**DNM1L – Dynamin-1-like protein, Bos taurus**

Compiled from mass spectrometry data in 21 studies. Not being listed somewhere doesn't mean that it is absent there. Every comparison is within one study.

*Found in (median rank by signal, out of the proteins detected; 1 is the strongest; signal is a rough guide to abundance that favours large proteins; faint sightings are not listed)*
- arcuate nucleus; rank 250 of 4300 (1 study)
- cerebral cortex; rank 150 of 1200 (1 study)
- kidney; rank 380 of 5200 (1 study)
- embryo; rank 280 of 1700 (1 study)
- oocytes; rank 220 of 840 (1 study)
- anterior pituitary; rank 630 of 3800 (1 study)
- MDBK cells (Bos taurus with Caprine alphaherpesvirus 1); rank 660 of 3100 (1 study)
- MDBK cells; rank 690 of 3100 (1 study)
- rumen epithelium; rank 680 of 3000 (1 study)
- granulosa cells; rank 800 of 4100 (1 study)
- blastocyst; rank 770 of 2200 (2 studies, 750 to 800)
- vitreous humor; rank 570 of 1200 (1 study)
- submandibular gland; rank 970 of 3100 (1 study)
- myoblasts; rank 1300 of 4800 (1 study)
- endometrial epithelial cells; rank 1100 of 1700 (1 study)
- peripheral blood lymphocytes; rank 1200 of 1900 (1 study)
- testis; rank 1900 of 4400 (1 study)
- cumulus cells; rank 1400 of 2100 (1 study)

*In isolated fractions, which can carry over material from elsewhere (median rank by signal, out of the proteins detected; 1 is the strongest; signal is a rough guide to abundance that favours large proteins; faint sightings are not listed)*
- vitreous humor, extracellular vesicles; rank 180 of 970 (1 study)
- fetal bovine serum, small extracellular vesicles; rank 220 of 800 (1 study)

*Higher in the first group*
- estrous cycle day 8-12 vs day 5-7 — corpus luteum of German Fleckvieh dairy cows — 4.7-fold (n=8)
- heat inactivation after EV depletion vs no heat inactivation — small extracellular vesicles isolated by ultracentrifugation from foetal bovine serum — 1.6-fold (n=3)
- heat inactivation after EV depletion vs heat inactivation before EV depletion — small extracellular vesicles isolated by ultracentrifugation from foetal bovine serum — 1.6-fold (n=3)

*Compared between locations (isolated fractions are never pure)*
- outer cortex region 2 vs inner cortex — insoluble fraction of lens cortex fiber cells from bovine lenses — 1.7-fold higher (n=4)